Protein content of Pan02 pancreatic carcinoma tumors grown in syngeneic mice (rows 1–452 of 10406)

Pan02 is a mouse pancreatic ductal adenocarcinoma cell line, originally induced chemically, that is grown as tumors in immunocompetent mice of the same strain. Whole tumors were lysed and measured by label-free data-independent mass spectrometry. Pancreatic tumors of this kind typically carry substantial fibrous stroma alongside the cancer cells.

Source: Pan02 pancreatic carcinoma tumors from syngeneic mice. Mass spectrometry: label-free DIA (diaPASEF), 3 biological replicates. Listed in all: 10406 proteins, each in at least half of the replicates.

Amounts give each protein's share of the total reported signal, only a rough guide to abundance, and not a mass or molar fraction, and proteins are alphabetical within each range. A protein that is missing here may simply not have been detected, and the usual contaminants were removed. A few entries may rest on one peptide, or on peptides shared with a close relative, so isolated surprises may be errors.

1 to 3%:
- Acta2 (Actin, aortic smooth muscle)
- Alb (Albumin)
- H4c1 (Histone H4)
- Hspa1b (Heat shock 70 kDa protein 1B)

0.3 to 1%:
- Actb (Actin, cytoplasmic 1)
- Actn1 (Alpha-actinin-1)
- Anxa5 (Annexin A5)
- Atp5f1b (ATP synthase F(1) complex catalytic subunit beta, mitochondrial)
- Cfl1 (Cofilin-1)
- Eef1a1 (Elongation factor 1-alpha 1)
- Fn1 (Fibronectin)
- Gapdh (Glyceraldehyde-3-phosphate dehydrogenase)
- H3c2 (Histone H3.2)
- Hbb-b1 (Hemoglobin subunit beta-1)
- Hist1h2af (Histone H2A type 1-F)
- Hsp90ab1 (Heat shock protein HSP 90-beta)
- Hsp90b1 (Endoplasmin)
- Hspa8 (Heat shock cognate 71 kDa protein)
- Lgals1 (Galectin-1)
- Pdia3 (Protein disulfide-isomerase A3)
- Rps27a (Ubiquitin-ribosomal protein eS31 fusion protein)
- Tpm3 (Tropomyosin alpha-3 chain)
- Tuba1b (Tubulin alpha-1B chain)
- Tubb4b (Tubulin beta-4B chain)
- Vim (Vimentin)

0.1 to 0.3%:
- Actn4 (Alpha-actinin-4)
- Actr3 (Actin-related protein 3)
- Aldh2 (Aldehyde dehydrogenase, mitochondrial)
- Aldoa (Fructose-bisphosphate aldolase A)
- Anxa1 (Annexin A1)
- Anxa2 (Annexin A2)
- Anxa3 (Annexin A3)
- Anxa6 (Annexin A6)
- Apoa1 (Apolipoprotein A-I)
- Arf1 (ADP-ribosylation factor 1)
- Arhgdia (Rho GDP-dissociation inhibitor 1)
- Arpc4 (Actin-related protein 2/3 complex subunit 4)
- Atp2a1 (Sarcoplasmic/endoplasmic reticulum calcium ATPase 1)
- Atp5f1a (ATP synthase F(1) complex subunit alpha, mitochondrial)
- Calr (Calreticulin)
- Canx (Calnexin)
- Capg (Macrophage-capping protein)
- Cltc (Clathrin heavy chain 1)
- Col12a1 (Collagen alpha-1(XII) chain)
- Cs (Citrate synthase, mitochondrial)
- Ddost (Dolichyl-diphosphooligosaccharide--protein glycosyltransferase 48 kDa subunit)
- Ddx17 (Probable ATP-dependent RNA helicase DDX17)
- Eef1d (Elongation factor 1-delta)
- Eef1g (Elongation factor 1-gamma)
- Eef2 (Elongation factor 2)
- Eif4a1 (Eukaryotic initiation factor 4A-I)
- Eno1 (Alpha-enolase)
- Flna (Filamin-A)
- Flnb (Filamin-B)
- Ftl1 (Ferritin light chain 1)
- Gnai2 (Guanine nucleotide-binding protein G(i) subunit alpha-2)
- Gnb1 (Guanine nucleotide-binding protein G(I)/G(S)/G(T) subunit beta-1)
- Got2 (Aspartate aminotransferase, mitochondrial)
- Gpi (Glucose-6-phosphate isomerase)
- H1-3 (Histone H1.3)
- H2bc7 (Histone H2B type 1-F/J/L)
- Hba (Hemoglobin subunit alpha)
- Hnrnpa2b1 (Heterogeneous nuclear ribonucleoproteins A2/B1)
- Hnrnpa3 (Heterogeneous nuclear ribonucleoprotein A3)
- Hnrnpab (Heterogeneous nuclear ribonucleoprotein A/B)
- Hnrnph1 (Heterogeneous nuclear ribonucleoprotein H)
- Hnrnpk (Heterogeneous nuclear ribonucleoprotein K)
- Hnrnpl (Heterogeneous nuclear ribonucleoprotein L)
- Hnrnpu (Heterogeneous nuclear ribonucleoprotein U)
- Hsp90aa1 (Heat shock protein HSP 90-alpha)
- Hspa5 (Endoplasmic reticulum chaperone BiP)
- Hspe1 (10 kDa heat shock protein, mitochondrial)
- Kif5b (Kinesin-1 heavy chain)
- Krt18 (Keratin, type I cytoskeletal 18)
- Krt19 (Keratin, type I cytoskeletal 19)
- Krt8 (Keratin, type II cytoskeletal 8)
- Lcp1 (Plastin-2)
- Ldha (L-lactate dehydrogenase A chain)
- Lmna (Prelamin-A/C)
- Mdh1 (Malate dehydrogenase, cytoplasmic)
- Mdh2 (Malate dehydrogenase, mitochondrial)
- Mif (Macrophage migration inhibitory factor)
- Msn (Moesin)
- Myh10 (Myosin-10)
- Myh9 (Myosin-9)
- Myl12b (Myosin regulatory light chain 12B)
- Myl6 (Myosin light polypeptide 6)
- Myl6b (Myosin light chain 6B)
- Ncl (Nucleolin)
- Nme2 (Nucleoside diphosphate kinase B)
- P4hb (Protein disulfide-isomerase)
- Pabpc1 (Polyadenylate-binding protein 1)
- Pcbp2 (Poly(rC)-binding protein 2)
- Pdia6 (Protein disulfide-isomerase A6)
- Pebp1 (Phosphatidylethanolamine-binding protein 1)
- Pfn1 (Profilin-1)
- Pgam1 (Phosphoglycerate mutase 1)
- Pgk1 (Phosphoglycerate kinase 1)
- Pkm (Pyruvate kinase PKM)
- Plec (Plectin)
- Postn (Periostin)
- Ppia (Peptidyl-prolyl cis-trans isomerase A)
- Ppib (Peptidyl-prolyl cis-trans isomerase B)
- Prdx5 (Peroxiredoxin-5, mitochondrial)
- Psme1 (Proteasome activator complex subunit 1)
- Ptbp1 (Polypyrimidine tract-binding protein 1)
- Rab7a (Ras-related protein Rab-7a)
- Rack1 (Small ribosomal subunit protein RACK1)
- Ran (GTP-binding nuclear protein Ran)
- Rdx (Radixin)
- Rpl10 (Large ribosomal subunit protein uL16)
- Rpl11 (Large ribosomal subunit protein uL5)
- Rpl13a (Large ribosomal subunit protein uL13)
- Rpl14 (Large ribosomal subunit protein eL14)
- Rpl18 (Large ribosomal subunit protein eL18)
- Rpl18a (Large ribosomal subunit protein eL20)
- Rpl19 (Large ribosomal subunit protein eL19)
- Rpl27a (Large ribosomal subunit protein uL15)
- Rpl30 (Large ribosomal subunit protein eL30)
- Rpl31 (Large ribosomal subunit protein eL31)
- Rpl4 (Large ribosomal subunit protein uL4)
- Rpl6 (Large ribosomal subunit protein eL6)
- Rpl7 (Large ribosomal subunit protein uL30)
- Rpl8 (Large ribosomal subunit protein uL2)
- Rplp0 (Large ribosomal subunit protein uL10)
- Rplp2 (Large ribosomal subunit protein P2)
- Rpn1 (Dolichyl-diphosphooligosaccharide--protein glycosyltransferase subunit 1)
- Rps12 (Small ribosomal subunit protein eS12)
- Rps13 (Small ribosomal subunit protein uS15)
- Rps16 (Small ribosomal subunit protein uS9)
- Rps18 (Small ribosomal subunit protein uS13)
- Rps25 (Small ribosomal subunit protein eS25)
- Rps3 (Small ribosomal subunit protein uS3)
- Rps3a (Small ribosomal subunit protein eS1)
- Rps4x (Small ribosomal subunit protein eS4)
- Rps5 (Small ribosomal subunit protein uS7)
- Rps6 (Small ribosomal subunit protein eS6)
- Rps8 (Small ribosomal subunit protein eS8)
- Rps9 (Small ribosomal subunit protein uS4)
- Rpsa (Small ribosomal subunit protein uS2)
- Rtn4 (Reticulon-4)
- Ryr1 (Ryanodine receptor 1)
- S100a10 (Protein S100-A10)
- S100a6 (Protein S100-A6)
- Serpina1b (Alpha-1-antitrypsin 1-2)
- Serpinh1 (Serpin H1)
- Slc25a3 (Solute carrier family 25 member 3)
- Slc25a4 (ADP/ATP translocase 1)
- Slc25a5 (ADP/ATP translocase 2)
- Srsf1 (Serine/arginine-rich splicing factor 1)
- Tagln2 (Transgelin-2)
- Tf (Serotransferrin)
- Tnc (Tenascin)
- Tpi1 (Triosephosphate isomerase)
- Tpm1 (Tropomyosin alpha-1 chain)
- Tpm2 (Tropomyosin beta chain)
- Tpm4 (Tropomyosin alpha-4 chain)
- Tuba3a (Tubulin alpha-3 chain)
- Tubb2a (Tubulin beta-2A chain)
- Txn (Thioredoxin)
- Vcp (Transitional endoplasmic reticulum ATPase)
- Vdac1 (Non-selective voltage-gated ion channel VDAC1)
- Vdac2 (Non-selective voltage-gated ion channel VDAC2)
- Wdr1 (WD repeat-containing protein 1)
- Ywhab (14-3-3 protein beta/alpha)
- Ywhae (14-3-3 protein epsilon)
- Ywhaq (14-3-3 protein theta)
- Ywhaz (14-3-3 protein zeta/delta)

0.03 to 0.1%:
- Acadl (Long-chain specific acyl-CoA dehydrogenase, mitochondrial)
- Aco2 (Aconitate hydratase, mitochondrial)
- Actg2 (Actin, gamma-enteric smooth muscle)
- Actn3 (Alpha-actinin-3)
- Actr2 (Actin-related protein 2)
- Ahcy (Adenosylhomocysteinase)
- Akr1b1 (Aldo-keto reductase family 1 member B1)
- Anp32a (Acidic leucine-rich nuclear phosphoprotein 32 family member A)
- Anp32b (Acidic leucine-rich nuclear phosphoprotein 32 family member B)
- Anxa4 (Annexin A4)
- Arpc1b (Actin-related protein 2/3 complex subunit 1B)
- Arpc2 (Actin-related protein 2/3 complex subunit 2)
- Arpc5 (Actin-related protein 2/3 complex subunit 5)
- Asah1 (Acid ceramidase)
- Atp1a1 (Sodium/potassium-transporting ATPase subunit alpha-1)
- Atp1a2 (Sodium/potassium-transporting ATPase subunit alpha-2)
- Atp5f1c (ATP synthase F(1) complex subunit gamma, mitochondrial)
- Atp5f1d (ATP synthase F(1) complex subunit delta, mitochondrial)
- Atp5me (ATP synthase F(0) complex subunit e, mitochondrial)
- Atp5mf (ATP synthase F(0) complex subunit f, mitochondrial)
- Atp5mg (ATP synthase F(0) complex subunit g, mitochondrial)
- Atp5pb (ATP synthase peripheral stalk subunit b, mitochondrial)
- Atp5pd (ATP synthase peripheral stalk subunit d, mitochondrial)
- Atp5po (ATP synthase peripheral stalk subunit OSCP, mitochondrial)
- Bgn (Biglycan)
- C3 (Complement C3)
- Ca3 (Carbonic anhydrase 3)
- Calm1/Calm2/Calm3 (Calmodulin-1)
- Calu (Calumenin)
- Cap1 (Adenylyl cyclase-associated protein 1)
- Capn2 (Calpain-2 catalytic subunit)
- Capza2 (F-actin-capping protein subunit alpha-2)
- Capzb (F-actin-capping protein subunit beta)
- Cct2 (T-complex protein 1 subunit beta)
- Cct3 (T-complex protein 1 subunit gamma)
- Cct4 (T-complex protein 1 subunit delta)
- Cct6a (T-complex protein 1 subunit zeta)
- Cct7 (T-complex protein 1 subunit eta)
- Cct8 (T-complex protein 1 subunit theta)
- Cep112 (Centrosomal protein of 112 kDa)
- Ckb (Creatine kinase B-type)
- Clic1 (Chloride intracellular channel protein 1)
- Clta (Clathrin light chain A)
- Col1a1 (Collagen alpha-1(I) chain)
- Col6a1 (Collagen alpha-1(VI) chain)
- Copa (Coatomer subunit alpha)
- Copb1 (Coatomer subunit beta)
- Coro1a (Coronin-1A)
- Cotl1 (Coactosin-like protein)
- Cox4i1 (Cytochrome c oxidase subunit 4 isoform 1, mitochondrial)
- Cox5a (Cytochrome c oxidase subunit 5A, mitochondrial)
- Cox5b (Cytochrome c oxidase subunit 5B, mitochondrial)
- Cox6b1 (Cytochrome c oxidase subunit 6B1)
- Cox7a2 (Cytochrome c oxidase subunit 7A2, mitochondrial)
- Cp (Ceruloplasmin)
- Csrp1 (Cysteine and glycine-rich protein 1)
- Ctsb (Cathepsin B)
- Ctsd (Cathepsin D)
- Ctss (Cathepsin S)
- Cyb5b (Cytochrome b5 type B)
- Cyb5r3 (NADH-cytochrome b5 reductase 3)
- Cyc1 (Cytochrome c1, heme protein, mitochondrial)
- Dad1 (Dolichyl-diphosphooligosaccharide--protein glycosyltransferase subunit DAD1)
- Dars1 (Aspartate--tRNA ligase, cytoplasmic)
- Ddx39b (Spliceosome RNA helicase Ddx39b)
- Ddx5 (Probable ATP-dependent RNA helicase DDX5)
- Des (Desmin)
- Dhx9 (ATP-dependent RNA helicase A)
- Dlat (Dihydrolipoyllysine-residue acetyltransferase component of pyruvate dehydrogenase complex, mitochondrial)
- Dlst (Dihydrolipoyllysine-residue succinyltransferase component of 2-oxoglutarate dehydrogenase complex, mitochondrial)
- Dpysl2 (Dihydropyrimidinase-related protein 2)
- Dpysl3 (Dihydropyrimidinase-related protein 3)
- Dpysl4 (Dihydropyrimidinase-related protein 4)
- Dstn (Destrin)
- Dync1h1 (Cytoplasmic dynein 1 heavy chain 1)
- Eef1b (Elongation factor 1-beta)
- Eftud2 (116 kDa U5 small nuclear ribonucleoprotein component)
- Ehd2 (EH domain-containing protein 2)
- Eif5a (Eukaryotic translation initiation factor 5A-1)
- Elavl1 (ELAV-like protein 1)
- Elob (Elongin-B)
- Erp29 (Endoplasmic reticulum resident protein 29)
- Esd (S-formylglutathione hydrolase)
- Etfa (Electron transfer flavoprotein subunit alpha, mitochondrial)
- Etfb (Electron transfer flavoprotein subunit beta)
- Fbl (rRNA 2'-O-methyltransferase fibrillarin)
- Fbln2 (Fibulin-2)
- Fbn1 (Fibrillin-1)
- Fcgr2 (Low affinity immunoglobulin gamma Fc region receptor II)
- Fkbp10 (Peptidyl-prolyl cis-trans isomerase FKBP10)
- Fkbp1a (Peptidyl-prolyl cis-trans isomerase FKBP1A)
- Flnc (Filamin-C)
- Fth1 (Ferritin heavy chain)
- Fus (RNA-binding protein FUS)
- Ganab (Neutral alpha-glucosidase AB)
- Gck (Hexokinase-4)
- Gdi2 (Rab GDP dissociation inhibitor beta)
- Glud1 (Glutamate dehydrogenase 1, mitochondrial)
- Gnb2 (Guanine nucleotide-binding protein G(I)/G(S)/G(T) subunit beta-2)
- Gpx1 (Glutathione peroxidase 1)
- Gpx3 (Glutathione peroxidase 3)
- Gsn (Gelsolin)
- Gsto1 (Glutathione S-transferase omega-1)
- Gstp1 (Glutathione S-transferase P 1)
- H1-4 (Histone H1.4)
- H2-D1 (H-2 class I histocompatibility antigen, D-D alpha chain)
- Hadhb (Trifunctional enzyme subunit beta, mitochondrial)
- Hdlbp (Vigilin)
- Hic2 (Hypermethylated in cancer 2 protein)
- Hint1 (Adenosine 5'-monophosphoramidase HINT1)
- Hm13 (Signal peptide peptidase)
- Hnrnpa1 (Heterogeneous nuclear ribonucleoprotein A1)
- Hnrnpc (Heterogeneous nuclear ribonucleoproteins C1/C2)
- Hnrnpd (Heterogeneous nuclear ribonucleoprotein D0)
- Hnrnpdl (Heterogeneous nuclear ribonucleoprotein D-like)
- Hnrnpm (Heterogeneous nuclear ribonucleoprotein M)
- Hnrnpul2 (Heterogeneous nuclear ribonucleoprotein U-like protein 2)
- Hpx (Hemopexin)
- Hspa4 (Heat shock 70 kDa protein 4)
- Hspa9 (Stress-70 protein, mitochondrial)
- Hspd1 (60 kDa heat shock protein, mitochondrial)
- Hyou1 (Hypoxia up-regulated protein 1)
- Idh1 (Isocitrate dehydrogenase [NADP] cytoplasmic)
- Idh2 (Isocitrate dehydrogenase [NADP], mitochondrial)
- Idh3a (Isocitrate dehydrogenase [NAD] subunit alpha, mitochondrial)
- Ilf2 (Interleukin enhancer-binding factor 2)
- Iqgap1 (Ras GTPase-activating-like protein IQGAP1)
- Itga11 (Integrin alpha-11)
- Itgb1 (Integrin beta-1)
- Krtcap2 (Dolichyl-diphosphooligosaccharide--protein glycosyltransferase subunit KCP2)
- Lman2 (Vesicular integral-membrane protein VIP36)
- Lmnb1 (Lamin-B1)
- Lmnb2 (Lamin-B2)
- Lrp1 (Prolow-density lipoprotein receptor-related protein 1)
- Lrrc59 (Leucine-rich repeat-containing protein 59)
- Macroh2a1 (Core histone macro-H2A.1)
- Mlec (Malectin)
- Mtcl1 (Microtubule cross-linking factor 1)
- Mtco2 (Cytochrome c oxidase subunit 2)
- Myh11 (Myosin-11)
- Myof (Myoferlin)
- Naca (Nascent polypeptide-associated complex subunit alpha, muscle-specific form)
- Nap1l1 (Nucleosome assembly protein 1-like 1)
- Ndufs1 (NADH-ubiquinone oxidoreductase 75 kDa subunit, mitochondrial)
- Nemf (Ribosome quality control complex subunit NEMF)
- Ngp (Neutrophilic granule protein)
- Nme1 (Nucleoside diphosphate kinase A)
- Nono (Non-POU domain-containing octamer-binding protein)
- Npc2 (NPC intracellular cholesterol transporter 2)
- Npm1 (Nucleophosmin)
- Oat (Ornithine aminotransferase, mitochondrial)
- P4ha1 (Prolyl 4-hydroxylase subunit alpha-1)
- Pa2g4 (Proliferation-associated protein 2G4)
- Pcbp1 (Poly(rC)-binding protein 1)
- Pdha1 (Pyruvate dehydrogenase E1 component subunit alpha, somatic form, mitochondrial)
- Pdia4 (Protein disulfide-isomerase A4)
- Pgd (6-phosphogluconate dehydrogenase, decarboxylating)
- Phb1 (Prohibitin 1)
- Phb2 (Prohibitin-2)
- Phgdh (D-3-phosphoglycerate dehydrogenase)
- Pls3 (Plastin-3)
- Pnp (Purine nucleoside phosphorylase)
- Por (NADPH--cytochrome P450 reductase)
- Ppp1cc (Serine/threonine-protein phosphatase PP1-gamma catalytic subunit)
- Ppp2cb (Serine/threonine-protein phosphatase 2A catalytic subunit beta isoform)
- Prdx1 (Peroxiredoxin-1)
- Prdx2 (Peroxiredoxin-2)
- Prdx3 (Thioredoxin-dependent peroxide reductase, mitochondrial)
- Prdx6 (Peroxiredoxin-6)
- Prkcsh (Glucosidase 2 subunit beta)
- Prph (Peripherin)
- Psma6 (Proteasome subunit alpha type-6)
- Psma7 (Proteasome subunit alpha type-7)
- Psmd8 (26S proteasome non-ATPase regulatory subunit 8)
- Psme2 (Proteasome activator complex subunit 2)
- Ptges3 (Prostaglandin E synthase 3)
- Pzp (Pregnancy zone protein)
- Rab11b (Ras-related protein Rab-11B)
- Rab1a (Ras-related protein Rab-1A)
- Rab2a (Ras-related protein Rab-2A)
- Rab5c (Ras-related protein Rab-5C)
- Rab6a (Ras-related protein Rab-6A)
- Rac1 (Ras-related C3 botulinum toxin substrate 1)
- Rap1a (Ras-related protein Rap-1A)
- Rbbp4 (Histone-binding protein RBBP4)
- Rhoc (Rho-related GTP-binding protein RhoC)
- Rnh1 (Ribonuclease inhibitor)
- Rpl10a (Large ribosomal subunit protein uL1)
- Rpl12 (Large ribosomal subunit protein uL11)
- Rpl13 (Large ribosomal subunit protein eL13)
- Rpl15 (Large ribosomal subunit protein eL15)
- Rpl17 (Large ribosomal subunit protein uL22)
- Rpl22 (Large ribosomal subunit protein eL22)
- Rpl23 (Large ribosomal subunit protein uL14)
- Rpl23a (Large ribosomal subunit protein uL23)
- Rpl24 (Large ribosomal subunit protein eL24)
- Rpl26 (Large ribosomal subunit protein uL24)
- Rpl27 (Large ribosomal subunit protein eL27)
- Rpl28 (Large ribosomal subunit protein eL28)
- Rpl3 (Large ribosomal subunit protein uL3)
- Rpl32 (Large ribosomal subunit protein eL32)
- Rpl34 (Large ribosomal subunit protein eL34)
- Rpl35a (Large ribosomal subunit protein eL33)
- Rpl36 (Large ribosomal subunit protein eL36)
- Rpl37a (Large ribosomal subunit protein eL43)
- Rpl5 (Large ribosomal subunit protein uL18)
- Rpl7a (Large ribosomal subunit protein eL8)
- Rpn2 (Dolichyl-diphosphooligosaccharide--protein glycosyltransferase subunit 2)
- Rps10 (Small ribosomal subunit protein eS10)
- Rps11 (Small ribosomal subunit protein uS17)
- Rps14 (Small ribosomal subunit protein uS11)
- Rps15a (Small ribosomal subunit protein uS8)
- Rps19 (Small ribosomal subunit protein eS19)
- Rps2 (Small ribosomal subunit protein uS5)
- Rps20 (Small ribosomal subunit protein uS10)
- Rps21 (Small ribosomal subunit protein eS21)
- Rps23 (Small ribosomal subunit protein uS12)
- Rps26 (Small ribosomal subunit protein eS26)
- Rps27 (Small ribosomal subunit protein eS27)
- Rps28 (Small ribosomal subunit protein eS28)
- Rps7 (Small ribosomal subunit protein eS7)
- Rrbp1 (Ribosome-binding protein 1)
- S100a4 (Protein S100-A4)
- S100a9 (Protein S100-A9)
- Sdha (Succinate dehydrogenase [ubiquinone] flavoprotein subunit, mitochondrial)
- Sdhb (Succinate dehydrogenase [ubiquinone] iron-sulfur subunit, mitochondrial)
- Sec11a (Signal peptidase complex catalytic subunit SEC11A)
- Sec61a1 (Protein transport protein Sec61 subunit alpha isoform 1)
- Sec61b (Protein transport protein Sec61 subunit beta)
- Septin7 (Septin-7)
- Septin9 (Septin-9)
- Serpina3k (Serine protease inhibitor A3K)
- Set (Protein SET)
- Sf3b3 (Splicing factor 3B subunit 3)
- Sfxn3 (Sideroflexin-3)
- Sh3bgrl (Adapter Sh3bgrl)
- Sh3bgrl3 (SH3 domain-binding glutamic acid-rich-like protein 3)
- Snd1 (Staphylococcal nuclease domain-containing protein 1)
- Snrpb (Small nuclear ribonucleoprotein-associated protein B)
- Snrpd2 (Small nuclear ribonucleoprotein Sm D2)
- Snrpd3 (Small nuclear ribonucleoprotein Sm D3)
- Snrpg (Small nuclear ribonucleoprotein G)
- Snu13 (NHP2-like protein 1)
- Sod1 (Superoxide dismutase [Cu-Zn])
- Srsf3 (Serine/arginine-rich splicing factor 3)
- Srsf4 (Serine/arginine-rich splicing factor 4)
- Srsf7 (Serine/arginine-rich splicing factor 7)
- Ssr4 (Translocon-associated protein subunit delta)
- Stat1 (Signal transducer and activator of transcription 1)
- Stip1 (Stress-induced-phosphoprotein 1)
- Stt3a (Dolichyl-diphosphooligosaccharide--protein glycosyltransferase subunit STT3A)
- Syncrip (Heterogeneous nuclear ribonucleoprotein Q)
- Tagln (Transgelin)
- Taldo1 (Transaldolase)
- Tapbp (Tapasin)
- Tardbp (TAR DNA-binding protein 43)
- Tbr1 (T-box brain protein 1)
- Tcp1 (T-complex protein 1 subunit alpha)
- Tgfbi (Transforming growth factor-beta-induced protein ig-h3)
- Thbs1 (Thrombospondin-1)
- Tkt (Transketolase)
- Tln1 (Talin-1)
- Tmed10 (Transmembrane emp24 domain-containing protein 10)
- Tpt1 (Translationally-controlled tumor protein)
- Trim28 (Transcription intermediary factor 1-beta)
- Tubb5 (Tubulin beta-5 chain)
- Tufm (Elongation factor Tu, mitochondrial)
- Txndc5 (Thioredoxin domain-containing protein 5)
- Uba1 (Ubiquitin-like modifier-activating enzyme 1)
- Ube2n (Ubiquitin-conjugating enzyme E2 N)
- Ube2v1 (Ubiquitin-conjugating enzyme E2 variant 1)
- Uggt1 (UDP-glucose:glycoprotein glucosyltransferase 1)
- Uqcrc1 (Cytochrome b-c1 complex subunit 1, mitochondrial)
- Uqcrc2 (Cytochrome b-c1 complex subunit 2, mitochondrial)
- Uqcrfs1 (Cytochrome b-c1 complex subunit Rieske, mitochondrial)
- Vapb (Vesicle-associated membrane protein-associated protein B)
- Vat1 (Synaptic vesicle membrane protein VAT-1 homolog)
- Vav1 (Proto-oncogene vav)
- Vcl (Vinculin)
- Vdac3 (Non-selective voltage-gated ion channel VDAC3)
- Vwa5a (von Willebrand factor A domain-containing protein 5A)
- Ybx1 (Y-box-binding protein 1)
- Ywhag (14-3-3 protein gamma)
- Ywhah (14-3-3 protein eta)

Stromal and cytoskeletal proteins are prominent, including fibronectin, vimentin, alpha-actinin-1 and non-muscle myosin-10, consistent with a fibrotic tumor. The ductal epithelial keratins 19 and 8 are also among the abundant proteins. Albumin and hemoglobin reflect blood within the tissue.